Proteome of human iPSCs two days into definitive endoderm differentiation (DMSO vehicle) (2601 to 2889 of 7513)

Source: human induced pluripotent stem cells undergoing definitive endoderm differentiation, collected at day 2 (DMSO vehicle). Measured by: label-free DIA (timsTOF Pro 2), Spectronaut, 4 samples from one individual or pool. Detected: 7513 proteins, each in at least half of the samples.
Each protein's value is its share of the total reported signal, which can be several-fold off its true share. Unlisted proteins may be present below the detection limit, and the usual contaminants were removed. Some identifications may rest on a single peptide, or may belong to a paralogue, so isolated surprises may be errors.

ANAPC1 (Anaphase-promoting complex subunit 1) — 57 ppm
SPTLC2 (Serine palmitoyltransferase 2) — 57 ppm
SKP2 (S-phase kinase-associated protein 2) — 57 ppm
ERAL1 (GTPase Era, mitochondrial) — 57 ppm
SAMD1 (Sterile alpha motif domain-containing protein 1) — 56 ppm
CSNK2A2 (Casein kinase II subunit alpha') — 56 ppm
TAPBP (Tapasin) — 56 ppm
WDR6 (tRNA (34-2'-O)-methyltransferase regulator WDR6) — 56 ppm
PPIL4 (Peptidyl-prolyl cis-trans isomerase-like 4) — 56 ppm
MEMO1 (Protein MEMO1) — 56 ppm
DCUN1D5 (DCN1-like protein 5) — 56 ppm
PCBD1 (Pterin-4-alpha-carbinolamine dehydratase) — 56 ppm
UAP1L1 (UDP-N-acetylhexosamine pyrophosphorylase-like protein 1) — 56 ppm
LZTS1 (Leucine zipper putative tumor suppressor 1) — 56 ppm
UBFD1 (Ubiquitin domain-containing protein UBFD1) — 56 ppm
MAN2B1 (Lysosomal alpha-mannosidase) — 56 ppm
AARSD1 (Alanyl-tRNA editing protein Aarsd1) — 56 ppm
GNS (N-acetylglucosamine-6-sulfatase) — 56 ppm
STX17 (Syntaxin-17) — 56 ppm
UBAC2 (Ubiquitin-associated domain-containing protein 2) — 56 ppm
RIOK1 (Serine/threonine-protein kinase RIO1) — 56 ppm
TSC2 (Tuberin) — 56 ppm
DCK (Deoxycytidine kinase) — 56 ppm
ABCF3 (ATP-binding cassette sub-family F member 3) — 56 ppm
NUDT9 (ADP-ribose pyrophosphatase, mitochondrial) — 56 ppm
CHPF (Chondroitin sulfate synthase 2) — 56 ppm
NDC1 (Nucleoporin NDC1) — 56 ppm
UBE2H (Ubiquitin-conjugating enzyme E2 H) — 56 ppm
PAWR (PRKC apoptosis WT1 regulator protein) — 56 ppm
SRBD1 (S1 RNA-binding domain-containing protein 1) — 56 ppm
TRIP12 (E3 ubiquitin-protein ligase TRIP12) — 56 ppm
MRPL24 (Large ribosomal subunit protein uL24m) — 56 ppm
CCDC86 (Coiled-coil domain-containing protein 86) — 56 ppm
PCCB (Propionyl-CoA carboxylase beta chain, mitochondrial) — 56 ppm
WAPL (Wings apart-like protein homolog) — 56 ppm
IFITM3 (Interferon-induced transmembrane protein 3) — 56 ppm
AASDHPPT (L-aminoadipate-semialdehyde dehydrogenase-phosphopantetheinyl transferase) — 56 ppm
ALG2 (Alpha-1,3/1,6-mannosyltransferase ALG2) — 56 ppm
RTF2 (Replication termination factor 2) — 56 ppm
LIX1 (Protein limb expression 1 homolog) — 56 ppm
METTL16 (RNA N(6)-adenosine-methyltransferase METTL16) — 56 ppm
DPH2 (2-(3-amino-3-carboxypropyl)histidine synthase subunit 2) — 56 ppm
MAP1S (Microtubule-associated protein 1S) — 56 ppm
TOX4 (TOX high mobility group box family member 4) — 56 ppm
GNAQ (Guanine nucleotide-binding protein G(q) subunit alpha) — 56 ppm
LGALS3BP (Galectin-3-binding protein) — 56 ppm
TBC1D4 (TBC1 domain family member 4) — 56 ppm
BUD13 (BUD13 homolog) — 56 ppm
MTIF3 (Translation initiation factor IF-3, mitochondrial) — 55 ppm
EPCAM (Epithelial cell adhesion molecule) — 55 ppm
PTRH2 (Peptidyl-tRNA hydrolase 2, mitochondrial) — 55 ppm
NIT2 (Omega-amidase NIT2) — 55 ppm
AP3D1 (AP-3 complex subunit delta-1) — 55 ppm
HEXA (Beta-hexosaminidase subunit alpha) — 55 ppm
UBE2R2 (Ubiquitin-conjugating enzyme E2 R2) — 55 ppm
SEC63 (Translocation protein SEC63 homolog) — 55 ppm
FLAD1 (FAD synthase) — 55 ppm
DERL2 (Derlin-2) — 55 ppm
NT5DC2 (5'-nucleotidase domain-containing protein 2) — 55 ppm
TP53BP2 (Apoptosis-stimulating of p53 protein 2) — 55 ppm
ABI1 (Abl interactor 1) — 55 ppm
PRMT3 (Protein arginine N-methyltransferase 3) — 55 ppm
TSG101 (Tumor susceptibility gene 101 protein) — 55 ppm
DR1 (Protein Dr1) — 55 ppm
BROX (BRO1 domain-containing protein BROX) — 55 ppm
GINS1 (DNA replication complex GINS protein PSF1) — 55 ppm
CD81 (CD81 antigen) — 55 ppm
MTMR2 (Phosphatidylinositol-3,5-bisphosphate 3-phosphatase MTMR2) — 55 ppm
COA6 (Cytochrome c oxidase assembly factor 6 homolog) — 55 ppm
ODR4 (Protein odr-4 homolog) — 55 ppm
TSPAN18 (Tetraspanin-18) — 55 ppm, found in 3 of 4
SIRT6 (NAD-dependent protein deacylase sirtuin-6) — 55 ppm
ATP6V0A2 (V-type proton ATPase 116 kDa subunit a 2) — 55 ppm
SKIC2 (Superkiller complex protein 2) — 55 ppm
NELFCD (Negative elongation factor C/D) — 55 ppm
ATPAF1 (ATP synthase mitochondrial F1 complex assembly factor 1) — 55 ppm
PPIP5K2 (Inositol hexakisphosphate and diphosphoinositol-pentakisphosphate kinase 2) — 55 ppm
TRIM33 (E3 ubiquitin-protein ligase TRIM33) — 55 ppm
ADD3 (Gamma-adducin) — 55 ppm
MRPL44 (Large ribosomal subunit protein mL44) — 55 ppm
POLR2H (DNA-directed RNA polymerases I, II, and III subunit RPABC3) — 55 ppm
TBCE (Tubulin-specific chaperone E) — 55 ppm
FTL (Ferritin light chain) — 55 ppm
NT5C2 (Cytosolic purine 5'-nucleotidase) — 55 ppm
GALE (UDP-glucose 4-epimerase) — 54 ppm
PBRM1 (Protein polybromo-1) — 54 ppm
CYTH2 (Cytohesin-2) — 54 ppm
NFXL1 (NF-X1-type zinc finger protein NFXL1) — 54 ppm
NUDCD2 (NudC domain-containing protein 2) — 54 ppm
CPT1A (Carnitine O-palmitoyltransferase 1, liver isoform) — 54 ppm
KIF4A (Chromosome-associated kinesin KIF4A) — 54 ppm
MMS19 (MMS19 nucleotide excision repair protein homolog) — 54 ppm
PTGR2 (Prostaglandin reductase 2) — 54 ppm
DCTN3 (Dynactin subunit 3) — 54 ppm
DIAPH2 (Protein diaphanous homolog 2) — 54 ppm
SYMPK (Symplekin) — 54 ppm
PIR (Pirin) — 54 ppm
ATXN7L3B (Ataxin-7-like protein 3B) — 54 ppm
MAPK8 (Mitogen-activated protein kinase 8) — 54 ppm
SKP1 (S-phase kinase-associated protein 1) — 54 ppm
MT1H (Metallothionein-1H) — 54 ppm
ASS1 (Argininosuccinate synthase) — 54 ppm
PLS1 (Plastin-1) — 54 ppm
BRD3 (Bromodomain-containing protein 3) — 54 ppm
BSDC1 (BSD domain-containing protein 1) — 54 ppm
MIEF1 (Mitochondrial ribosome and complex I assembly factor AltMIEF1) — 54 ppm
MIOS (GATOR2 complex protein MIOS) — 54 ppm
TBC1D17 (TBC1 domain family member 17) — 54 ppm
AGFG1 (Arf-GAP domain and FG repeat-containing protein 1) — 54 ppm
RNASEH2C (Ribonuclease H2 subunit C) — 54 ppm
WDFY1 (WD repeat and FYVE domain-containing protein 1) — 54 ppm
IGSF8 (Immunoglobulin superfamily member 8) — 53 ppm
SALL3 (Sal-like protein 3) — 53 ppm
RBM6 (RNA-binding protein 6) — 53 ppm
PSMG2 (Proteasome assembly chaperone 2) — 53 ppm
ASPSCR1 (Tether containing UBX domain for GLUT4) — 53 ppm
POLR2L (DNA-directed RNA polymerases I, II, and III subunit RPABC5) — 53 ppm
NCK2 (Cytoplasmic protein NCK2) — 53 ppm
NOP9 (Nucleolar protein 9) — 53 ppm
FGF2 (Fibroblast growth factor 2) — 53 ppm
MRPS28 (Small ribosomal subunit protein bS1m) — 53 ppm
LEMD2 (LEM domain-containing protein 2) — 53 ppm
TUT4 (Terminal uridylyltransferase 4) — 53 ppm
COPE (Coatomer subunit epsilon) — 53 ppm
HTATSF1 (17S U2 SnRNP complex component HTATSF1) — 53 ppm
DNAJB6 (DnaJ homolog subfamily B member 6) — 53 ppm
CNOT9 (CCR4-NOT transcription complex subunit 9) — 53 ppm
WDR43 (WD repeat-containing protein 43) — 53 ppm
KATNB1 (Katanin p80 WD40 repeat-containing subunit B1) — 53 ppm
FLRT3 (Leucine-rich repeat transmembrane protein FLRT3) — 53 ppm
ANK3 (Ankyrin-3) — 53 ppm
ETFB (Electron transfer flavoprotein subunit beta) — 53 ppm
GRB10 (Growth factor receptor-bound protein 10) — 53 ppm
EHMT2 (Histone-lysine N-methyltransferase EHMT2) — 53 ppm
EI24 (Etoposide-induced protein 2.4 homolog) — 53 ppm
EIF2B3 (Translation initiation factor eIF2B subunit gamma) — 53 ppm
AKAP1 (A-kinase anchor protein 1, mitochondrial) — 53 ppm
PAM16 (Mitochondrial import inner membrane translocase subunit TIM16) — 53 ppm
GSR (Glutathione reductase, mitochondrial) — 53 ppm
FYTTD1 (UAP56-interacting factor) — 53 ppm
DUSP12 (Dual specificity protein phosphatase 12) — 53 ppm
FAH (Fumarylacetoacetase) — 52 ppm
UAP1 (UDP-N-acetylhexosamine pyrophosphorylase) — 52 ppm
SPCS1 (Signal peptidase complex subunit 1) — 52 ppm
MRPL46 (Large ribosomal subunit protein mL46) — 52 ppm
CORO2A (Coronin-2A) — 52 ppm
TMED5 (Transmembrane emp24 domain-containing protein 5) — 52 ppm
INPPL1 (Phosphatidylinositol 3,4,5-trisphosphate 5-phosphatase 2) — 52 ppm
KNTC1 (Kinetochore-associated protein 1) — 52 ppm
RASA1 (Ras GTPase-activating protein 1) — 52 ppm
HIBADH (3-hydroxyisobutyrate dehydrogenase, mitochondrial) — 52 ppm
THG1L (Probable tRNA(His) guanylyltransferase) — 52 ppm
RANBP3 (Ran-binding protein 3) — 52 ppm
PLPBP (Pyridoxal phosphate homeostasis protein) — 52 ppm
ORC6 (Origin recognition complex subunit 6) — 52 ppm
ALG5 (Dolichyl-phosphate beta-glucosyltransferase) — 52 ppm
PRXL2A (Peroxiredoxin-like 2A) — 52 ppm
TMEM230 (Transmembrane protein 230) — 52 ppm
CLU (Clusterin) — 52 ppm
KLC1 (Kinesin light chain 1) — 52 ppm
RNASEH2A (Ribonuclease H2 subunit A) — 52 ppm
AGPAT1 (1-acyl-sn-glycerol-3-phosphate acyltransferase alpha) — 52 ppm
CSRP1 (Cysteine and glycine-rich protein 1) — 52 ppm
TIGAR (Fructose-2,6-bisphosphatase TIGAR) — 52 ppm
RNF138 (E3 ubiquitin-protein ligase RNF138) — 52 ppm
MEST (Mesoderm-specific transcript homolog protein) — 52 ppm
RER1 (Protein RER1) — 52 ppm
IMPA2 (Inositol monophosphatase 2) — 52 ppm
CHD1 (Chromodomain-helicase-DNA-binding protein 1) — 52 ppm
MICAL1 ([F-actin]-monooxygenase MICAL1) — 52 ppm
AP1S1 (AP-1 complex subunit sigma-1A) — 52 ppm
AK6 (Adenylate kinase isoenzyme 6) — 51 ppm
ARMCX1 (Armadillo repeat-containing X-linked protein 1) — 51 ppm
POLR3A (DNA-directed RNA polymerase III subunit RPC1) — 51 ppm
NDUFA6 (NADH dehydrogenase [ubiquinone] 1 alpha subcomplex subunit 6) — 51 ppm
HBS1L (HBS1-like protein) — 51 ppm
RNF114 (E3 ubiquitin-protein ligase RNF114) — 51 ppm
EARS2 (Nondiscriminating glutamyl-tRNA synthetase EARS2, mitochondrial) — 51 ppm
BSCL2 (Seipin) — 51 ppm
ZMPSTE24 (CAAX prenyl protease 1 homolog) — 51 ppm
C5orf22 (UPF0489 protein C5orf22) — 51 ppm
BRD7 (Bromodomain-containing protein 7) — 51 ppm
RNF113A (E3 ubiquitin-protein ligase RNF113A) — 51 ppm
ZFPL1 (Zinc finger protein-like 1) — 51 ppm
SELENOI (Ethanolaminephosphotransferase 1) — 51 ppm
TRAPPC2L (Trafficking protein particle complex subunit 2-like protein) — 51 ppm
RBM10 (RNA-binding protein 10) — 51 ppm
STRIP1 (Striatin-interacting protein 1) — 51 ppm
GTF2H3 (General transcription factor IIH subunit 3) — 51 ppm
CBX2 (Chromobox protein homolog 2) — 51 ppm
THOC7 (THO complex subunit 7) — 51 ppm
ATG4B (Cysteine protease ATG4B) — 51 ppm
WASF2 (Actin-binding protein WASF2) — 51 ppm
PTPRS (Receptor-type tyrosine-protein phosphatase S) — 51 ppm
ATP6V1G1 (V-type proton ATPase subunit G 1) — 51 ppm
NAPG (Gamma-soluble NSF attachment protein) — 51 ppm
PGM3 (Phosphoacetylglucosamine mutase) — 51 ppm
PRPSAP1 (Phosphoribosyl pyrophosphate synthase-associated protein 1) — 51 ppm
NCK1 (SH2/SH3 adapter protein NCK1) — 51 ppm
PTDSS1 (Phosphatidylserine synthase 1) — 51 ppm
MIPEP (Mitochondrial intermediate peptidase) — 51 ppm
FAM133B/FAM133A (Protein FAM133B) — 51 ppm
MINDY3 (Ubiquitin carboxyl-terminal hydrolase MINDY-3) — 51 ppm
MMTAG2 (Multiple myeloma tumor-associated protein 2) — 51 ppm
RSRC2 (Arginine/serine-rich coiled-coil protein 2) — 51 ppm
WDR44 (WD repeat-containing protein 44) — 51 ppm
RAP1GDS1 (Rap1 GTPase-GDP dissociation stimulator 1) — 51 ppm
RHBDD3 (Rhomboid domain-containing protein 3) — 51 ppm
TFG (Protein TFG) — 50 ppm
ENO2 (Gamma-enolase) — 50 ppm
WDR26 (WD repeat-containing protein 26) — 50 ppm
RYR3 (Ryanodine receptor 3) — 50 ppm
CC2D1A (Coiled-coil and C2 domain-containing protein 1A) — 50 ppm
WDR76 (WD repeat-containing protein 76) — 50 ppm
RAB25 (Ras-related protein Rab-25) — 50 ppm
EP400 (E1A-binding protein p400) — 50 ppm
MAL2 (Protein MAL2) — 50 ppm
MGME1 (Mitochondrial genome maintenance exonuclease 1) — 50 ppm
AP1M1 (AP-1 complex subunit mu-1) — 50 ppm
SCAMP3 (Secretory carrier-associated membrane protein 3) — 50 ppm
PIP5K1A (Phosphatidylinositol 4-phosphate 5-kinase type-1 alpha) — 50 ppm
BCL7C (B-cell CLL/lymphoma 7 protein family member C) — 50 ppm
CHD7 (Chromodomain-helicase-DNA-binding protein 7) — 50 ppm
AFG2B (ATPase family gene 2 protein homolog B) — 50 ppm
CUL5 (Cullin-5) — 50 ppm
ANKRD17 (Ankyrin repeat domain-containing protein 17) — 50 ppm
HLA-DQB1 (HLA class II histocompatibility antigen, DQ beta 1 chain) — 50 ppm
QNG1 (Queuosine 5'-phosphate N-glycosylase/hydrolase) — 50 ppm
ZFP36L2 (mRNA decay activator protein ZFP36L2) — 50 ppm
RCOR2 (REST corepressor 2) — 50 ppm
NAA30 (N-alpha-acetyltransferase 30) — 50 ppm
RAB5B (Ras-related protein Rab-5B) — 50 ppm
NSL1 (Kinetochore-associated protein NSL1 homolog) — 50 ppm
HSDL1 (Inactive hydroxysteroid dehydrogenase-like protein 1) — 50 ppm
CAPNS1 (Calpain small subunit 1) — 50 ppm
TMEM126A (Transmembrane protein 126A) — 50 ppm
TRUB1 (Pseudouridylate synthase TRUB1) — 50 ppm
ARL8B (ADP-ribosylation factor-like protein 8B) — 50 ppm
PTPRZ1 (Receptor-type tyrosine-protein phosphatase zeta) — 50 ppm
DYNLT1 (Dynein light chain Tctex-type 1) — 50 ppm
EMC2 (ER membrane protein complex subunit 2) — 50 ppm
FNBP1L (Formin-binding protein 1-like) — 50 ppm
WDR19 (WD repeat-containing protein 19) — 50 ppm
NPC2 (NPC intracellular cholesterol transporter 2) — 50 ppm
OXSR1 (Serine/threonine-protein kinase OSR1) — 50 ppm
CMIP (C-Maf-inducing protein) — 50 ppm
COASY (Bifunctional coenzyme A synthase) — 50 ppm
PDXP (Chronophin) — 50 ppm
PRKAR2B (cAMP-dependent protein kinase type II-beta regulatory subunit) — 50 ppm
MEAK7 (MTOR-associated protein MEAK7) — 50 ppm
PLGRKT (Plasminogen receptor (KT)) — 50 ppm
EXOC6B (Exocyst complex component 6B) — 50 ppm
TXLNA (Alpha-taxilin) — 50 ppm
LRRFIP1 (Leucine-rich repeat flightless-interacting protein 1) — 50 ppm
UBLCP1 (Ubiquitin-like domain-containing CTD phosphatase 1) — 50 ppm
UPP1 (Uridine phosphorylase 1) — 49 ppm
SURF2 (Surfeit locus protein 2) — 49 ppm
ABHD10 (Palmitoyl-protein thioesterase ABHD10, mitochondrial) — 49 ppm
APPL2 (DCC-interacting protein 13-beta) — 49 ppm
BCKDHA (2-oxoisovalerate dehydrogenase subunit alpha, mitochondrial) — 49 ppm
CCNL1 (Cyclin-L1) — 49 ppm
SORBS1 (Sorbin and SH3 domain-containing protein 1) — 49 ppm
VWA5A (von Willebrand factor A domain-containing protein 5A) — 49 ppm
PSMF1 (Proteasome inhibitor PI31 subunit) — 49 ppm
HTRA2 (Serine protease HTRA2, mitochondrial) — 49 ppm, found in 3 of 4
BRD8 (Bromodomain-containing protein 8) — 49 ppm
CHERP (Calcium homeostasis endoplasmic reticulum protein) — 49 ppm
HDGFL3 (Hepatoma-derived growth factor-related protein 3) — 49 ppm
PXN (Paxillin) — 49 ppm
GINS4 (DNA replication complex GINS protein SLD5) — 49 ppm
CMC1 (COX assembly mitochondrial protein homolog) — 49 ppm
NLGN4X (Neuroligin-4, X-linked) — 49 ppm
VPS52 (Vacuolar protein sorting-associated protein 52 homolog) — 49 ppm
TTC27 (Tetratricopeptide repeat protein 27) — 49 ppm
RNF214 (RING finger protein 214) — 49 ppm
CD63 (CD63 antigen) — 49 ppm
HPS6 (BLOC-2 complex member HPS6) — 49 ppm
NRP1 (Neuropilin-1) — 49 ppm
CHMP2A (Charged multivesicular body protein 2a) — 49 ppm
UBR5 (E3 ubiquitin-protein ligase UBR5) — 49 ppm
INTS13 (Integrator complex subunit 13) — 49 ppm
C11orf54 (Ester hydrolase C11orf54) — 49 ppm
NIBAN2 (Protein Niban 2) — 49 ppm
AURKB (Aurora kinase B) — 49 ppm
PIK3CB (Phosphatidylinositol 4,5-bisphosphate 3-kinase catalytic subunit beta isoform) — 49 ppm
ABHD12 (Lysophosphatidylserine lipase ABHD12) — 49 ppm
FASTKD5 (FAST kinase domain-containing protein 5, mitochondrial) — 49 ppm
GSN (Gelsolin) — 49 ppm
CPPED1 (Serine/threonine-protein phosphatase CPPED1) — 49 ppm